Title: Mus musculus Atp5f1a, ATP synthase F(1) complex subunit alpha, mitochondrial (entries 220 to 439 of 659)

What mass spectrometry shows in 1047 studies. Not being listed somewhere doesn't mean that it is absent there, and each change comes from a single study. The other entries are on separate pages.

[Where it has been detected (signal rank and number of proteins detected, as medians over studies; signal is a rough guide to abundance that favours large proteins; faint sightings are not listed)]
- lacrimal gland	#28 of 1500 (1 study)
- rectus femoris muscle	#38 of 2700 (1 study)
- peritoneal exudate cells	#51 of 4700 (1 study)
- intestinal smooth muscle	#23 of 960 (1 study)
- spleen T cells	#43 of 3300 (1 study)
- gastrocnemius muscle	#36 of 2300 (8 studies, middle half 31 to 40)
- embryonic stem cells	#53 of 4900 (26 studies, middle half 30 to 78)
- retinal progenitor cells	#52 of 4700 (1 study)
- thoracic aorta	#50 of 4400 (2 studies, 45 to 55)
- AML cells	#57 of 5600 (1 study)
- lineage-negative bone marrow cells	#49 of 4000 (1 study)
- tenocytes	#61 of 6200 (1 study)
- RAW264.7 cells	#48 of 3800 (6 studies, 15 to 56)
- bone marrow	#40 of 2600 (5 studies, 14 to 90)
- neural progenitor cells	#38 of 2400 (3 studies, 28 to 240)
- preCFU-E bone marrow progenitors	#54 of 4400 (1 study)
- B16-F10 cells	#70 of 7400 (1 study)
- Pfa1 cells	#52 of 4100 (1 study)
- back skin	#49 of 3600 (1 study)
- Hoxb8 progenitor cells	#57 of 4800 (1 study)
- forepaw	#49 of 3500 (1 study)
- small intestine	#60 of 5200 (3 studies, 33 to 60)
- cardiac endothelial cells	#39 of 2100 (1 study)
- skeletal muscle endothelial cells	#24 of 810 (1 study)
- pre-B cells	#46 of 3000 (2 studies, 29 to 64)
- ML-1 cells	#71 of 7000 (1 study)
- embryonic fibroblasts	#60 of 4800 (26 studies, middle half 45 to 85)
- cone photoreceptors	#29 of 1100 (1 study)
- glomeruli	#86 of 9700 (1 study)
- γδT17 cells	#68 of 6100 (1 study)
- pluripotent stem cells	#73 of 7000 (1 study)
- BV-2 cells	#68 of 6000 (5 studies, 27 to 120)
- preMegE bone marrow progenitors	#57 of 4200 (1 study)
- flexor digitorum brevis muscle	#36 of 1700 (1 study)
- natural killer cells	#60 of 4600 (2 studies, 54 to 67)
- embryo	#67 of 5400 (2 studies, 40 to 94)
- bone marrow-derived macrophages	#55 of 3600 (13 studies, middle half 37 to 66)
- podocytes	#68 of 5500 (2 studies, 29 to 110)
- posterior presomitic mesoderm	#80 of 7400 (1 study)
- immortalized bone marrow-derived macrophages	#62 of 4400 (5 studies, 23 to 88)
- head	#71 of 5800 (1 study)
- AML12 cells	#61 of 4100 (3 studies, 37 to 73)
- aorta	#50 of 2800 (6 studies, 41 to 82)
- BMA3.1A7 cells	#73 of 5500 (1 study)
- E0771 cells	#77 of 6000 (1 study)
- peritoneal macrophages	#82 of 6800 (1 study)
- 3T3-L1 adipocytes	#55 of 3000 (1 study)
- full-grown oocytes	#58 of 3200 (2 studies, 37 to 78)
- muscle satellite cells	#53 of 2700 (1 study)
- jejunum	#69 of 4500 (4 studies, 7 to 260)
- adipose tissue	#84 of 6500 (1 study)
- B16 cells	#78 of 5600 (1 study)
- spinal cord macrophages	#98 of 8400 (1 study)
- MPC3 cells	#54 of 2500 (1 study)
- pericytes	#76 of 5000 (1 study)
- germinal vesicle oocytes	#66 of 3800 (2 studies, 43 to 89)
- cancer-associated fibroblasts	#80 of 5500 (1 study)
- bone marrow monocytes	#69 of 4100 (1 study)
- sciatic nerve	#80 of 5500 (6 studies, 54 to 750)
- LLC cells	#80 of 5500 (1 study)
- Hoxb8-derived neutrophils	#68 of 3900 (1 study)
- trachea	#39 of 1300 (1 study)
- paw skin	#92 of 6900 (2 studies, 71 to 110)
- neuroblastoma tumor	#100 of 8200 (2 studies, 33 to 170)
- gonadal white adipose tissue	#36 of 1000 (1 study)
- leukemia stem cells	#86 of 6100 (2 studies, 73 to 100)
- hepatocellular carcinoma tumor	#37 of 1100 (1 study)
- splenic CD4+ T cells	#46 of 1700 (1 study)
- calvarial osteoblasts	#79 of 4800 (1 study)
- skin fibroblasts	#84 of 5400 (1 study)
- lung tumor-derived cells	#49 of 1800 (1 study)
- brown adipose tissue	#76 of 4300 (11 studies, middle half 58 to 82)
- periodontal ligament	#26 of 500 (1 study)
- cultured microglia	#98 of 7000 (1 study)
- aortic arch	#49 of 1700 (3 studies, 41 to 62)
- PMJ2-R cells	#23 of 370 (1 study)
- late 2-cell embryo	#88 of 5200 (2 studies, 81 to 94)
- intestine	#95 of 6000 (4 studies, 20 to 210)
- bone marrow inflammatory monocytes	#100 of 6700 (1 study)
- neocortex	#88 of 5100 (1 study)
- lung endothelial cells	#37 of 900 (1 study)
- morula	#61 of 2400 (4 studies, 39 to 280)
- prostate	#70 of 3100 (2 studies, 67 to 72)
- late 1-cell embryo	#94 of 5200 (2 studies, 86 to 100)
- activated T cells	#62 of 2300 (1 study)
- round spermatids	#100 of 6100 (2 studies, 44 to 160)
- small mesenteric artery	#43 of 1100 (1 study)
- muscle-tendon junction	#77 of 3400 (1 study)
- skin	#68 of 2600 (4 studies, 50 to 89)
- superior mesenteric artery	#66 of 2400 (1 study)
- granulosa cells	#76 of 3200 (1 study)
- humerus	#21 of 240 (1 study)
- femur	#82 of 3700 (2 studies, 57 to 110)
- RAW264.7 cells (Mus musculus with Streptococcus suis)	#73 of 2800 (1 study)
- pancreatic ductal adenocarcinoma xenograft (Homo sapiens with Mus musculus)	#73 of 2800 (1 study)
- dendritic cells	#33 of 560 (1 study)
- TtT/GF cells	#63 of 2000 (1 study)
- lung adenocarcinoma cells	#110 of 5500 (1 study)
- 8-cell embryo	#64 of 1900 (4 studies, 54 to 71)
- tendon	#71 of 2300 (3 studies, 34 to 180)
- Hoxb8-derived macrophages	#110 of 5100 (2 studies, 91 to 120)
- lung neutrophils	#96 of 4000 (2 studies, 38 to 150)
- bone marrow neutrophils	#94 of 3700 (4 studies, 56 to 100)
- monocytic MDSCs	#66 of 1900 (1 study)
- lens	#86 of 3100 (2 studies, 78 to 93)
- cortical projection neurons	#59 of 1400 (1 study)
- pancreatic beta cells	#82 of 2700 (2 studies, 24 to 140)
- ear dermis	#71 of 2000 (1 study)
- oocytes	#72 of 2000 (8 studies, middle half 59 to 81)
- 1-cell embryo	#72 of 2000 (2 studies, 68 to 77)
- nucleus pulposus	#110 of 4300 (1 study)
- 4-cell embryo	#70 of 1700 (4 studies, 49 to 76)
- MII oocytes	#100 of 3800 (4 studies, 85 to 140)
- cerebral microvessels	#82 of 2300 (1 study)
- rod photoreceptors	#56 of 1100 (1 study)
- MC3T3 cells	#38 of 480 (1 study)
- small cell lung cancer cells	#130 of 5700 (1 study)
- intestinal dendritic cells	#44 of 580 (1 study)
- 2-cell embryo	#80 of 1800 (2 studies, 76 to 83)
- bone marrow stromal cells	#53 of 800 (1 study)
- metaphase II oocytes	#76 of 1600 (1 study)
- intestinal crypt (Paneth cell-enriched)	#61 of 1000 (1 study)
- bone marrow-derived macrophages (Mus musculus with Mycobacterium avium)	#90 of 2100 (1 study)
- RIL-175 cells	#85 of 1900 (1 study)
- back skin dermis	#85 of 1900 (1 study)
- Paneth cells	#140 of 4600 (1 study)
- pancreas	#67 of 960 (5 studies, 41 to 180)
- Paneth cells (Mus musculus with Salmonella enterica)	#150 of 4600 (1 study)
- urinary catheter (Mus musculus with Enterococcus faecalis)	#26 of 140 (1 study)
- cornea	#72 of 1000 (2 studies, 63 to 82)
- blood myeloid cells	#200 of 6000 (1 study)
- carotid artery	#47 of 300 (1 study)
- pancreatic cancer organoids	#200 of 5100 (1 study)
- J774A.1 macrophages	#29 of 98 (1 study)
- cornea (Mus musculus with Homo sapiens)	#85 of 830 (1 study)
- J774A.1 cells (Mus musculus with Mycobacterium smegmatis)	#63 of 430 (1 study)
- oocytes and preimplantation embryos	#160 of 2600 (1 study)
- bone marrow myeloid cells	#55 of 300 (1 study)
- Pfa1 embryonic fibroblasts	#140 of 1900 (1 study)
- intestinal juice	#68 of 360 (1 study)
- saliva	#200 of 2700 (1 study)
- feces (microbial community with Mus musculus)	#86 of 500 (4 studies, 35 to 120)
- Renca cells	#120 of 920 (1 study)
- renal proximal tubule cells	#190 of 2000 (1 study)
- urine	#200 of 1300 (2 studies, 200 to 210)
- tear fluid	#210 of 1300 (2 studies, 190 to 230)
- seminal vesicle	#140 of 560 (1 study)
- mammary tumor cells	#330 of 2800 (2 studies, 46 to 620)
- cecal contents (microbial community with Mus musculus)	#290 of 1800 (1 study)
- myeloid-derived suppressor cells	#140 of 340 (1 study)
- bronchoalveolar lavage fluid	#380 of 1900 (2 studies, 240 to 520)
- feces	#300 of 990 (1 study)
- C2C12 myoblasts	#400 of 1700 (1 study)
- synovial fluid	#430 of 2000 (1 study)
- somatosensory cortex	#160 of 250 (1 study)
- bloodstream-form parasites (Trypanosoma brucei brucei with Mus musculus)	#830 of 5300 (1 study)
- peripheral nerve	#790 of 2900 (1 study)
- lens fiber cells	#700 of 2300 (1 study)
- blood plasma	#430 of 840 (5 studies, 290 to 1600)
- cerebrospinal fluid	#740 of 1800 (3 studies, 41 to 1100)
- cecal microbiota (microbial community with Mus musculus)	#4100 of 5900 (1 study)
- mammary xenograft tumor (Homo sapiens with Mus musculus)	#5300 of 8100 (1 study)

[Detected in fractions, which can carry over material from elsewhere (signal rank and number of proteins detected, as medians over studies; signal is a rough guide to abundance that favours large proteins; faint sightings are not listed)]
- prefrontal cortex, synaptic membranes	#1 of 3100 (1 study)
- hippocampus, synaptic membranes	#1 of 2900 (1 study)
- hippocampus, autophagic vesicles	#1 of 1800 (1 study)
- striatum, synaptic mitochondria	#1 of 1000 (1 study)
- cerebellum, synaptic membranes	#2 of 3000 (1 study)
- hippocampus, P2 membrane fraction	#2 of 2900 (1 study)
- striatum, synaptic membranes	#2 of 2700 (2 studies, 1 to 3)
- brain, mitochondria	#2 of 2400 (3 studies, 2 to 4)
- skeletal muscle, mitochondria	#1 of 580 (3 studies, 1 to 3)
- kidney, mitochondria	#2 of 1100 (2 studies, 1 to 2)
- heart left ventricle, soluble fraction	#3 of 3800 (1 study)
- kidney tubular epithelial cells, mitochondria	#2 of 1400 (1 study)
- heart, membranes	#4 of 3800 (2 studies, 3 to 4)
- heart, decellularized extracellular matrix	#3 of 2600 (1 study)
- primary hepatocytes, insoluble fraction	#3 of 2200 (1 study)
- heart, mitochondria	#2 of 890 (16 studies, middle half 1 to 2)
- intestinal organoids, mitochondria	#4 of 2700 (1 study)
- retina, membranes	#4 of 2600 (2 studies, 4 to 5)
- hippocampus, synaptosomes	#6 of 3900 (6 studies, 1 to 20)
- cerebral cortex, synaptosomes	#7 of 4800 (3 studies, 4 to 25)
- GT1-7 cells, light organelle pellet	#6 of 3500 (1 study)
- brain, membranes	#6 of 3700 (4 studies, 2 to 25)
- liver, mitochondria	#5 of 1600 (9 studies, middle half 4 to 7)
- synaptosomes	#6 of 2300 (2 studies, 4 to 8)
- kidney, extracted fraction	#6 of 2300 (1 study)
- retina photoreceptor segments, photoreceptor segments	#7 of 3000 (1 study)
- cerebral cortex, synaptoneurosomes	#10 of 5500 (2 studies, 7 to 12)
- striatum, crude synaptosomes	#4 of 830 (1 study)
- cerebral cortex, synaptic fraction	#6 of 1700 (1 study)
- cerebellar neurons, axons	#5 of 1100 (1 study)
- striatum synaptosomes, synaptosomes	#8 of 2500 (1 study)
- frontal cortex, synaptosomes	#9 of 3000 (1 study)
- gastrocnemius muscle, soluble fraction	#11 of 4300 (1 study)
- inferior colliculus, synaptosome-enriched P2 fraction	#12 of 4700 (1 study)
- brain, synaptic vesicles	#10 of 3100 (1 study)
- brain and spinal cord, myelin	#12 of 4400 (1 study)
- liver, cytoplasm	#15 of 6600 (1 study)
- GT1-7 cells, mitochondria	#11 of 3400 (1 study)
- bone marrow, membranes	#19 of 8500 (1 study)
- cortical neuron soma, soma	#16 of 5800 (1 study)
- liver, membranes	#13 of 3500 (1 study)
- brain, mitochondrial-derived vesicles	#4 of 330 (1 study)
- brain, synaptosomes	#10 of 1800 (1 study)
- cerebral cortex, synaptic membranes	#8 of 1100 (1 study)
- splenic dendritic cells, intracellular compartment	#10 of 1500 (1 study)
- embryonic fibroblasts, membranes	#16 of 3700 (1 study)
- pancreas, soluble fraction	#17 of 4000 (1 study)
- brain, synaptoneurosomes	#18 of 4300 (1 study)
- brown adipocytes, mitochondria	#16 of 3200 (1 study)
- striatum, synaptosomes	#20 of 4300 (2 studies, 4 to 35)
- C2C12 cells, cytoplasm	#27 of 6900 (1 study)
- spinal cord, insoluble fraction	#20 of 3800 (1 study)
- brain, amyloid plaques	#9 of 610 (1 study)
- mesothelial cells, membranes	#24 of 3700 (1 study)
- cortical neurons, axons	#14 of 1100 (1 study)
- hippocampus, plaque penumbra 2	#9 of 440 (1 study)
- skeletal muscle, soluble fraction	#24 of 3100 (1 study)
- hippocampus, FACS-sorted mossy fiber synaptosomes	#22 of 2400 (1 study)